# ITGA2, Integrin alpha-2, Bos taurus

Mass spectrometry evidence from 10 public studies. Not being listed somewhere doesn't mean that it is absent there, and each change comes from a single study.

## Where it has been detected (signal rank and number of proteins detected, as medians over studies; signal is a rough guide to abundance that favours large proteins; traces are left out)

cumulus cells  rank 300 of 2100 (1 study)
oocytes  rank 290 of 560 (1 study)
4-6 cell embryo  rank 520 of 1600 (1 study)
8-12 cell embryo  rank 580 of 1600 (1 study)
kidney  rank 1700 of 5200 (1 study)
peripheral blood lymphocytes  rank 1100 of 1900 (1 study)
blastocyst  rank 1200 of 2000 (1 study)

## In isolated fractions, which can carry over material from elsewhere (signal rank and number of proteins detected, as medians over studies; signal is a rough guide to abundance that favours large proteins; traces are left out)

rod outer segments, membranes  rank 380 of 2900 (1 study)
blood serum, filter-retained particles  rank 260 of 1100 (1 study)
lens cortex, insoluble fraction  rank 310 of 1200 (1 study)
uterine fluid, extracellular vesicles  rank 630 of 2100 (1 study)

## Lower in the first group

small extracellular vesicles isolated by ultracentrifugation from foetal bovine serum | heat inactivation after EV depletion vs no heat inactivation | 2.8× (n=3)
small extracellular vesicles isolated by ultracentrifugation from foetal bovine serum | heat inactivation after EV depletion vs heat inactivation before EV depletion | 4× (n=3)

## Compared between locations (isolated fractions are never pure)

insoluble fraction of lens cortex fiber cells from bovine lenses | outer cortex region 1 vs outer cortex region 2 | 7× lower (n=4)